## Casp4 – Caspase-4 in Mus musculus [P70343]

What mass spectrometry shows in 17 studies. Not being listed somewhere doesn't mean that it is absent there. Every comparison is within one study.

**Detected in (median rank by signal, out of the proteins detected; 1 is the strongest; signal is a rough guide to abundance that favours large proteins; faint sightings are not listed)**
  MII oocytes: #1100 of 2300 (1 study)
  liver sinusoidal endothelial cells: #2100 of 6500 (1 study)
  B cells: #2800 of 7500 (1 study)
  spinal cord macrophages: #3600 of 8400 (1 study)
  lung neutrophils: #2800 of 4200 (1 study)
  colon: #4500 of 8800 (1 study)
  Th2 cells: #4700 of 7200 (1 study)
  microglia: #4900 of 7400 (1 study)
  lung fibroblasts: #4800 of 7100 (1 study)

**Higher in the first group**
  LPS + IL-4 stimulation vs naive, in primary B cells from mouse lymph nodes, activated in culture: quantified only in LPS + IL-4 (n=3)
  activated vs naive, in primary B cells from mouse lymph nodes: quantified only in Activated control (n=3)
  LPS and IL-4 (24 h) vs naive, in CD19+ B cells sorted from lymph nodes of adult C57BL/6 mice: quantified only in LPS + IL-4 (n=3)
  anti-CD40 (40 h) vs naive, in B cells purified from lymph nodes of adult C57BL/6 mice: quantified only in CD40 (n=3)
  anti-CD40 + IL-4 (40 h) vs naive, in B cells purified from lymph nodes of adult C57BL/6 mice: quantified only in CD40 + IL-4 (n=3)
  anti-IgM (40 h) vs naive, in B cells purified from lymph nodes of adult C57BL/6 mice: quantified only in IgM (n=3)
  anti-IgM + anti-CD40 (40 h) vs naive, in B cells purified from lymph nodes of adult C57BL/6 mice: quantified only in IgM + CD40 (n=3); this study has 2 more such comparisons
  LPS (10 ng/ml, 24 h) vs untreated, in bone marrow-derived macrophages differentiated in vitro with M-CSF from C57BL/6J mice: 4.2-fold (n=4)
  DSS colitis day 10 vs healthy, in decellularized extracellular matrix of colon from mice: 2.7-fold (n=5)
  LPS (24 h) vs untreated, in wild type cells, in immortalized adult-derived mouse microglial (IMG) cells: 4.9-fold (n=3)
  LPS (24 h) vs untreated, in Kdm5b knockout cells, in immortalized adult-derived mouse microglial (IMG) cells: quantified only in KO LPS (n=3)
  LPS (6 h) vs untreated, in immortalized mouse macrophages (wild type): 3.2-fold (n=3)
  LPS (24 h) vs untreated, in MARCKS knockout cells, in immortalized mouse macrophages with CRISPR MARCKS knockout: quantified only in KO LPS 24 h (n=3)
  wild-type Citrobacter rodentium infection vs uninfected, in intestinal epithelial cells isolated from the colon of mice: 1.8-fold (n=2)
  450 mOsm/l medium vs 350 mOsm/l control, both at 37 °C, in quiescent primary lung fibroblasts from mice, grown to confluence in culture: 1.6-fold (n=2)
  poly(I:C) (10 µg/ml, 24 h) vs untrained, in macrophages differentiated in culture from mouse Hoxb8 progenitors with M-CSF: 5.2-fold (n=4)
  CpG vs mock, in MutuDC dendritic cell line from mouse: quantified only in CpG (n=3)

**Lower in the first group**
  TLR9 ligand added vs none, in wild-type B cells stimulated with anti-IgM and anti-CD40, in splenic CD23+ B cells from mice, purified and stimulated in vitro: 1.8-fold (n=4)
  TLR9 ligand added vs none, in Rock1 knockout B cells stimulated with anti-IgM and anti-CD40, in splenic CD23+ B cells from mice, purified and stimulated in vitro: 1.8-fold (n=4)
  LPS plus dexamethasone vs LPS alone (24 h), in bone marrow-derived macrophages differentiated in vitro with M-CSF from C57BL/6J mice: 1.8-fold (n=4)
  Slc6a6 (TauT) knockout vs wild type, in Lin-negative leukemia stem cells sorted from spleens of leukemic mice: 2.4-fold (n=5)
  32 °C vs 37 °C, both in 350 mOsm/l medium, in quiescent primary lung fibroblasts from mice, grown to confluence in culture: 1.4-fold (n=2)